Title: Protein abundance in wild-type Chlamydomonas reinhardtii cells grown heterotrophically in the dark (1 to 246 of 11341)

Wild-type Chlamydomonas reinhardtii cells of strain CC-5415 were grown in acetate-containing TAP medium and then kept in the dark for 24 hours before harvest. Whole cells were lysed and their proteins digested and measured by data-independent acquisition. In darkness the alga lives on the acetate in the medium, though it keeps its chloroplast and photosynthetic machinery.

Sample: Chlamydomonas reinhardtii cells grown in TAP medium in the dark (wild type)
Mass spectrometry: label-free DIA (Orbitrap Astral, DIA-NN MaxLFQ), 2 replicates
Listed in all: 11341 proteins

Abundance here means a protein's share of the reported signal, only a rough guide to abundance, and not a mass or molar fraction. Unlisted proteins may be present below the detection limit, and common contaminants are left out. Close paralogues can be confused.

Cre12.g548400_4532.1.p | 1.2%
RBCS1 (Ribulose bisphosphate carboxylase small subunit, chloroplastic 1) | 0.99%
Cre04.g232104_4532.1.p | 0.99%
CHLRE_06g263450v5 (Elongation factor Tu, chloroplastic) | 0.97%
Cre01.g066917_4532.1.p | 0.95%
CHLRE_03g204250v5 (Adenosylhomocysteinase) | 0.91%
PSAF (Photosystem I reaction center subunit III, chloroplastic) | 0.87%
CreCp.g802313_4532.1.p | 0.79%
Cre16.g673650_4532.1.p | 0.76%
Cre03.g194850_4532.1.p | 0.64%
CreCp.g802314_4532.1.p | 0.6%
CHLRE_06g284250v5 (Chlorophyll a-b binding protein, chloroplastic) | 0.6%
PSBP (Oxygen-evolving enhancer protein 2, chloroplastic) | 0.6%
PSBQ (Oxygen-evolving enhancer protein 3, chloroplastic) | 0.59%
CreCp.g802297_4532.1.p | 0.58%
PSBR (Photosystem II protein PSBR, chloroplastic) | 0.58%
TUBB1 (Tubulin beta-1/beta-2 chain) | 0.57%
CreCp.g802267_4532.1.p | 0.55%
CreCp.g802329_4532.1.p | 0.54%
PSAH (Photosystem I reaction center subunit VI, chloroplastic) | 0.5%
Cre03.g156900_4532.1.p | 0.5%
ALDCHL (Fructose-bisphosphate aldolase 1, chloroplastic) | 0.47%
CHLRE_09g396213v5 (Uncharacterized protein) | 0.46%
Lhcb4 (Chlorophyll a-b binding protein CP29) | 0.46%
CreCp.g802282_4532.1.p | 0.45%
CHLRE_02g141400v5 (phosphoenolpyruvate carboxykinase (ATP)) | 0.45%
CreCp.g802323_4532.1.p | 0.44%
CHLRE_09g392350v5 (RRM domain-containing protein) | 0.44%
CHLRE_01g042750v5 (Aconitate hydratase, mitochondrial) | 0.43%
ABT (ADP,ATP carrier protein) | 0.42%
GAPA (Glyceraldehyde-3-phosphate dehydrogenase A, chloroplastic) | 0.42%
CHLRE_08g358526v5 (ADP,ATP carrier protein) | 0.41%
CHLRE_06g282800v5 (isocitrate lyase) | 0.41%
CHLRE_07g344950v5 (Chlorophyll a-b binding protein, chloroplastic) | 0.39%
CreCp.g802280_4532.1.p | 0.38%
PETE (Plastocyanin, chloroplastic) | 0.37%
CHLRE_02g143050v5 (Uncharacterized protein) | 0.36%
GBLP (Small ribosomal subunit protein RACK1) | 0.36%
Cre06.g283050_4532.1.p | 0.36%
Cre06.g257601_4532.1.p | 0.35%
METM (S-adenosylmethionine synthase) | 0.35%
CreCp.g802331_4532.1.p | 0.35%
TUBA1 (Tubulin alpha-1 chain) | 0.35%
CHLRE_09g397697v5 (Large ribosomal subunit protein uL4 C-terminal domain-containing protein) | 0.34%
CHLRE_09g394200v5 (FAS1 domain-containing protein) | 0.33%
psaD (Photosystem I reaction center subunit II, chloroplastic) | 0.32%
CHLRE_12g520500v5 (60S acidic ribosomal protein P0) | 0.32%
ATP2 (ATP synthase subunit beta, mitochondrial) | 0.31%
CHLRE_06g258800v5 (Pherophorin domain-containing protein) | 0.3%
CHLRE_06g272950v5 (Uncharacterized protein) | 0.3%
Cre16.g687900_4532.1.p | 0.3%
CHLRE_13g573351v5 (Small ribosomal subunit protein uS9c) | 0.29%
CHLRE_12g510450v5 (40S ribosomal protein S28) | 0.29%
CHLRE_11g467770v5 (Phosphoglycerate kinase) | 0.29%
CHLRE_17g701200v5 (Large ribosomal subunit protein eL14 domain-containing protein) | 0.28%
Cre02.g116750_4532.1.p | 0.27%
CreCp.g802263_4532.1.p | 0.27%
CHLRE_10g436550v5 (Uncharacterized protein) | 0.27%
CHLRE_01g039250v5 (Small ribosomal subunit protein uS5) | 0.27%
Cre03.g144807_4532.1.p | 0.27%
CHLRE_01g011000v5 (Uncharacterized protein) | 0.27%
CHLRE_02g114600v5 (Peroxiredoxin) | 0.26%
CHLRE_10g420750v5 (Ribosomal protein eL8/eL30/eS12/Gadd45 domain-containing protein) | 0.26%
CHLRE_09g411100v5 (Plectin/eS10 N-terminal domain-containing protein) | 0.26%
CHLRE_12g516200v5 (Elongation factor Tu, chloroplastic) | 0.26%
CHLRE_07g353450v5 (Acetyl-coenzyme A synthetase) | 0.26%
Cre10.g425900_4532.1.p | 0.25%
CreCp.g802285_4532.1.p | 0.25%
CHLRE_12g537800v5 (60S ribosomal protein L7) | 0.25%
PSAG (Photosystem I reaction center subunit V, chloroplastic) | 0.25%
CHLRE_01g062172v5 (Histone H2B) | 0.25%
CHLRE_02g106600v5 (Small ribosomal subunit protein eS19) | 0.25%
Cre05.g248400_4532.1.p | 0.25%
CreCp.g802312_4532.1.p | 0.24%
CHLRE_06g308250v5 (40S ribosomal protein S4) | 0.24%
CHLRE_12g495300v5 (1-(5-phosphoribosyl)-5-[(5-phosphoribosylamino)methylideneamino] imidazole-4-carboxamide isomerase HISN3, chloroplastic) | 0.24%
CHLRE_12g494050v5 (Large ribosomal subunit protein uL6 alpha-beta domain-containing protein) | 0.24%
Cre06.g272650_4532.1.p | 0.24%
CHLRE_09g388200v5 (Uncharacterized protein) | 0.23%
CHLRE_08g359750v5 (Uncharacterized protein) | 0.23%
CHLREDRAFT_126059 (Small ribosomal subunit protein uS2) | 0.23%
CHLRE_16g650550v5 (Nucleoside diphosphate kinase) | 0.23%
CHLRE_06g278135v5 (Ribosomal protein L21) | 0.23%
PSAK (Photosystem I reaction center subunit psaK, chloroplastic) | 0.22%
CHLRE_12g528000v5 (CBS domain-containing protein) | 0.22%
PRKA (Phosphoribulokinase, chloroplastic) | 0.22%
Cre16.g801914_4532.1.p | 0.22%
CHLRE_12g529651v5 (60S ribosomal protein L7a) | 0.22%
CHLRE_02g091100v5 (Ribosomal protein L15) | 0.22%
CHLRE_03g180750v5 (5-methyltetrahydropteroyltriglutamate--homocysteine S-methyltransferase) | 0.22%
CHLRE_12g513200v5 (phosphopyruvate hydratase) | 0.21%
CreCp.g802332_4532.1.p | 0.21%
CHLRE_12g485150v5 (Glyceraldehyde-3-phosphate dehydrogenase) | 0.21%
CHLRE_16g648550v5 (Histone H4) | 0.21%
CHLRE_13g567700v5 (Histone H2A) | 0.2%
CHLRE_12g532550v5 (60S ribosomal protein L13a) | 0.2%
Cre11.g467573_4532.1.p | 0.2%
CHLRE_12g498900v5 (40S ribosomal protein S7) | 0.2%
CHLRE_08g372100v5 (Uncharacterized protein) | 0.2%
CHLRE_08g360900v5 (Uncharacterized protein) | 0.2%
CHLRE_01g044800v5 (formate C-acetyltransferase) | 0.2%
Cre14.g801627_4532.1.p | 0.2%
CHLRE_02g080200v5 (transketolase) | 0.19%
CHLRE_14g630100v5 (60S ribosomal protein L13) | 0.19%
CHLRE_02g102250v5 (40S ribosomal protein S3) | 0.19%
CHLRE_10g459250v5 (Uncharacterized protein) | 0.19%
Cre02.g082500_4532.1.p | 0.19%
CHLRE_11g476750v5 (Ferredoxin--NADP reductase, chloroplastic) | 0.19%
ppa2 (Soluble inorganic pyrophosphatase 2) | 0.19%
CHLRE_12g508750v5 (Chlorophyll a-b binding protein, chloroplastic) | 0.19%
CHLRE_01g027000v5 (Uncharacterized protein) | 0.19%
RPS14 (Small ribosomal subunit protein uS11) | 0.19%
CHLRE_14g617900v5 (Uncharacterized protein) | 0.18%
CHLRE_05g234637v5 (Uncharacterized protein) | 0.18%
CHLRE_11g467578v5 (Ribosomal eL28/Mak16 domain-containing protein) | 0.18%
CHLRE_12g514500v5 (Small ribosomal subunit protein uS17 N-terminal domain-containing protein) | 0.17%
CHLRE_06g282500v5 (Large ribosomal subunit protein uL23c) | 0.17%
CHLRE_12g504200v5 (Uncharacterized protein) | 0.17%
CHLRE_13g568900v5 (Uncharacterized protein) | 0.17%
CHLRE_07g357850v5 (Large ribosomal subunit protein eL22) | 0.17%
CHLRE_03g172300v5 (CR057 protein) | 0.17%
CHLRE_17g701650v5 (60S ribosomal protein L27) | 0.17%
P52908 (14-3-3-like protein) | 0.17%
CHLRE_05g243800v5 (Uncharacterized protein) | 0.17%
CHLRE_02g101350v5 (Ribosomal protein) | 0.16%
P04352 (Calmodulin) | 0.16%
Cre10.g452050_4532.1.p | 0.16%
CHLRE_12g535851v5 (Uncharacterized protein) | 0.16%
CHLRE_03g149100v5 (Citrate synthase) | 0.16%
CHLRE_09g391097v5 (Large ribosomal subunit protein eL24-related N-terminal domain-containing protein) | 0.16%
CreCp.g802270_4532.1.p | 0.16%
CHLRE_02g115200v5 (Large ribosomal subunit protein uL15/eL18 domain-containing protein) | 0.16%
CHLRE_06g290950v5 (Small ribosomal subunit protein uS7 domain-containing protein) | 0.16%
CHLRE_10g456200v5 (40S ribosomal protein S24) | 0.16%
ATPC (ATP synthase gamma chain, chloroplastic) | 0.16%
Cre01.g032300_4532.1.p | 0.15%
CHLRE_08g382500v5 (40S ribosomal protein S25) | 0.15%
CHLRE_06g298650v5 (RNA helicase) | 0.15%
CHLRE_06g272800v5 (40S ribosomal protein S8) | 0.15%
GP1 (Vegetative cell wall protein gp1) | 0.15%
CHLRE_01g047750v5 (60S ribosomal protein L18a) | 0.15%
Cre06.g278213_4532.1.p | 0.15%
CHLRE_12g486300v5 (Photosystem I reaction center subunit XI, chloroplastic) | 0.15%
CHLRE_09g387726v5 (Aspartate aminotransferase) | 0.15%
CHLRE_07g331900v5 (Small ribosomal subunit protein uS15 N-terminal domain-containing protein) | 0.15%
CYC1 (Cytochrome c) | 0.15%
CHLRE_09g400650v5 (40S ribosomal protein S6) | 0.14%
CHLRE_02g075700v5 (Ribosomal protein L19) | 0.14%
CHLRE_15g635600v5 (NAC-A/B domain-containing protein) | 0.14%
CHLRE_12g556050v5 (Large ribosomal subunit protein bL9c) | 0.14%
CHLRE_02g119550v5 (Uncharacterized protein) | 0.14%
ATPD (ATP synthase delta chain, chloroplastic) | 0.14%
H2A-II (Histone H2A) | 0.14%
CHLRE_06g250100v5 (Uncharacterized protein) | 0.14%
CHLRE_09g396400v5 (Bi-ubiquitin) | 0.14%
CHLREDRAFT_168484 (Small ribosomal subunit protein eS1) | 0.14%
CHLRE_07g344550v5 (Phosphoglycerate dehydrogenase) | 0.14%
H4-I (Histone H4) | 0.14%
CHLRE_13g577100v5 (Acyl carrier protein) | 0.14%
SODA (Superoxide dismutase [Mn], mitochondrial) | 0.14%
CHLRE_09g417150v5 (Catalase) | 0.14%
CHLRE_01g055408v5 (acetate--CoA ligase) | 0.14%
CHLRE_03g213537v5 (Nascent polypeptide-associated complex subunit beta) | 0.14%
Cre10.g452800_4532.1.p | 0.14%
CHLRE_08g358556v5 (Uncharacterized protein) | 0.13%
Cre06.g257500_4532.1.p | 0.13%
CHLRE_13g567950v5 (Glucose-1-phosphate adenylyltransferase) | 0.13%
Cre10.g436050_4532.1.p | 0.13%
CHLRE_10g434750v5 (Acetohydroxy-acid reductoisomerase) | 0.13%
CHLRE_13g581650v5 (Uncharacterized protein) | 0.13%
CHLRE_03g199535v5 (Low molecular mass early light-induced protein) | 0.13%
CHLRE_04g214500v5 (Isocitrate dehydrogenase [NADP]) | 0.13%
CHLRE_02g097900v5 (Aspartate aminotransferase) | 0.13%
CHLRE_02g093650v5 (Uncharacterized protein) | 0.13%
CHLRE_01g032650v5 (Transaldolase) | 0.13%
Cre01.g049500_4532.1.p | 0.13%
CHLRE_12g483950v5 (Malate dehydrogenase) | 0.13%
CreCp.g802318_4532.1.p | 0.13%
CreCp.g802283_4532.1.p | 0.12%
CHLRE_09g394436v5 (H(+)-exporting diphosphatase) | 0.12%
CHLRE_12g512600v5 (Large ribosomal subunit protein uL15/eL18 domain-containing protein) | 0.12%
CHLRE_14g620702v5 (Pherophorin domain-containing protein) | 0.12%
CHLRE_10g417700v5 (Uncharacterized protein) | 0.12%
CHLRE_14g621450v5 (Large ribosomal subunit protein uL18 C-terminal eukaryotes domain-containing protein) | 0.12%
CHLRE_13g604650v5 (Peptidase M24 domain-containing protein) | 0.12%
CHLRE_03g185550v5 (Sedoheptulose-1,7-bisphosphatase, chloroplastic) | 0.12%
CHLRE_01g040000v5 (Uncharacterized protein) | 0.12%
CHLRE_04g211800v5 (Uncharacterized protein) | 0.12%
CHLRE_01g002500v5 (Uncharacterized protein) | 0.12%
CHLRE_02g081050v5 (Flagellar associated protein) | 0.12%
CHLRE_12g528750v5 (Uncharacterized protein) | 0.12%
CHLRE_07g338050v5 (Uncharacterized protein) | 0.12%
CHLRE_16g682300v5 (40S ribosomal protein S26) | 0.12%
CHLRE_06g289550v5 (Uncharacterized protein) | 0.12%
CHLRE_06g263250v5 (Uncharacterized protein) | 0.11%
CHLRE_12g484050v5 (60S ribosomal protein L36) | 0.11%
CHLRE_07g344400v5 (Phosphoglycerate dehydrogenase) | 0.11%
CHLRE_06g294950v5 (Uncharacterized protein) | 0.11%
CHLRE_12g530650v5 (Glutamine synthetase) | 0.11%
Cre13.g565800_4532.1.p | 0.11%
CHLRE_02g097400v5 (Eukaryotic translation initiation factor 5A) | 0.11%
CHLRE_16g672650v5 (Mitochondrial substrate carrier protein) | 0.11%
CHLRE_06g306300v5 (Mg-protoporphyrin IX chelatase) | 0.11%
CHLRE_05g241950v5 (Uncharacterized protein) | 0.11%
CHLRE_03g206600v5 (dihydroxy-acid dehydratase) | 0.11%
CHLRE_17g746997v5 (alcohol dehydrogenase) | 0.11%
CHLRE_12g495951v5 (Peptidyl-prolyl cis-trans isomerase) | 0.11%
CHLRE_03g204601v5 (Adenosine kinase) | 0.11%
CHLRE_13g581600v5 (Uncharacterized protein) | 0.1%
CHLRE_07g340350v5 (Uncharacterized protein) | 0.1%
Cre12.g483700_4532.1.p | 0.1%
CHLRE_12g552200v5 (Alpha-1,4 glucan phosphorylase) | 0.1%
CHLRE_02g143307v5 (Clp ATPase C-terminal domain-containing protein) | 0.1%
CHLRE_02g088900v5 (Ribosomal protein) | 0.1%
CHLRE_17g717900v5 (Pherophorin domain-containing protein) | 0.1%
CHLRE_08g365400v5 (50S ribosomal protein L31) | 0.1%
CHLRE_09g386750v5 (Histidine kinase/HSP90-like ATPase domain-containing protein) | 0.1%
CHLRE_16g661050v5 (Uncharacterized protein) | 0.099%
CHLRE_07g338451v5 (Fructose-1,6-bisphosphatase) | 0.099%
CHLRE_04g222700v5 (Elongation factor 3) | 0.099%
P53498 (Actin) | 0.098%
CHLRE_06g265800v5 (Large ribosomal subunit protein bL28c) | 0.097%
CHLRE_03g191050v5 (GTP-binding nuclear protein) | 0.097%
CHLRE_01g054500v5 (NAD(P) transhydrogenase, mitochondrial) | 0.096%
CHLRE_06g304350v5 (Uncharacterized protein) | 0.096%
Cre03.g188250_4532.1.p | 0.096%
CHLRE_02g104800v5 (Core Histone H2A/H2B/H3 domain-containing protein) | 0.096%
CHLRE_07g343700v5 (dihydrolipoyllysine-residue succinyltransferase) | 0.094%
CHLRE_48g761197v5 (Large ribosomal subunit protein uL3c) | 0.094%
Q9STD3 (Calreticulin) | 0.093%
CHLRE_03g195388v5 (Uncharacterized protein) | 0.093%
CHLRE_13g567600v5 (Uncharacterized protein) | 0.092%
CHLRE_01g002300v5 (Peptidyl-prolyl cis-trans isomerase) | 0.092%
ppa1 (Soluble inorganic pyrophosphatase 1, chloroplastic) | 0.091%
CHLRE_07g325746v5 (60S ribosomal protein L38) | 0.091%
CAH1 (Carbonic anhydrase 1) | 0.09%
CreCp.g802287_4532.1.p | 0.09%
CHLRE_06g293950v5 (Serine hydroxymethyltransferase) | 0.09%
CHLRE_10g461050v5 (H(+)-transporting two-sector ATPase) | 0.09%
CHLRE_12g537450v5 (Uncharacterized protein) | 0.089%
RBCS2 (Ribulose bisphosphate carboxylase small subunit, chloroplastic 2) | 0.089%
CHLRE_15g635850v5 (F-ATPase gamma subunit) | 0.089%
CHLRE_02g077800v5 (Flagellar associated protein) | 0.089%
CHLRE_09g393358v5 (Hyaluronan/mRNA-binding protein domain-containing protein) | 0.089%
CreCp.g802300_4532.1.p | 0.088%
CHLRE_02g083950v5 (30S ribosomal protein 3, chloroplastic) | 0.087%

Rubisco small subunit, chloroplast elongation factor Tu, photosystem I and II subunits, light-harvesting proteins and Calvin cycle enzymes rank near the top, alongside tubulins. Isocitrate lyase and phosphoenolpyruvate carboxykinase are also prominent, in keeping with growth on acetate through the glyoxylate cycle and gluconeogenesis. Many highly ranked entries carry only gene model identifiers, including several chloroplast-encoded proteins.